Proteome change from the 1-cell to the 2-cell mouse embryo

Zona-free mouse 1-cell and 2-cell embryos were compared by whole-embryo label-free proteomics. The 2-cell stage in the mouse is when maternal mRNAs and their binding proteins are largely cleared and the embryo's own genome undergoes its major wave of activation.

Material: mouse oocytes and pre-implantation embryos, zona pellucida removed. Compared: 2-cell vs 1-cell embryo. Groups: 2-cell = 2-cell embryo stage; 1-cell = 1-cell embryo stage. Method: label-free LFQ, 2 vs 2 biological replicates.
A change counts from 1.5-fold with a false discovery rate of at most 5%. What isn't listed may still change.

Of 1069 proteins tested, none was higher and 3 lower in “2-cell” than in “1-cell”.

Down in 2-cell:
- Lsm14b (Protein LSM14 homolog B) [Q8CGC4] [24×]
- Ybx2 (Y-box-binding protein 2) [Q9Z2C8] [20×]
- Ddx6 (Probable ATP-dependent RNA helicase DDX6) [P54823] [8×]

Lsm14b, Ybx2 and Ddx6, which fall, all belong to the machinery that stores and represses maternal mRNAs in the oocyte, and their removal is a hallmark of the maternal-to-zygotic transition.